Tryptophan metabolites in cecum contents of pregnant female mice colonized with human fecal microbiota

Germ-free female mice were colonized with a human fecal microbiota and followed through gestation. These are the control animals of a probiotic trial, fed standard chow without Lactiplantibacillus plantarum. Their cecum contents were analysed with a targeted panel of tryptophan-derived compounds. Tryptophan is broken down by the host through the kynurenine and serotonin pathways, and by gut bacteria into indole and its derivatives.

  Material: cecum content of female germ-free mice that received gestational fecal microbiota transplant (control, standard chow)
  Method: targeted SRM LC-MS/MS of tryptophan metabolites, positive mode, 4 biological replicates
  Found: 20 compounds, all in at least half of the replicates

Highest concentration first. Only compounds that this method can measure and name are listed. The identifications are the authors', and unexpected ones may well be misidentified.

  Indole
  Tryptophan
  Indoleacetic acid
  Kynurenic acid
  Indole-3-carboxaldehyde
  Kynurenine
  Xanthurenic acid
  Indolelactic acid
  Tryptophol; detected in 3 of 4
  5-Hydroxyindoleacetic acid
  Indolepropionic acid
  Serine
  5-Hydroxytryptophan
  Indole-3-carboxylic acid
  2-Aminophenol
  Tryptamine; detected in 3 of 4
  Indoleacrylic acid
  Nicotinamide
  Indole-3-acetamide
  N-Acetylserotonin

Indole, which bacteria make from tryptophan with the enzyme tryptophanase, is the largest share of the measured compounds, ahead of tryptophan itself, which is consistent with an active colonizing microbiota. The panel is targeted and covers 20 compounds.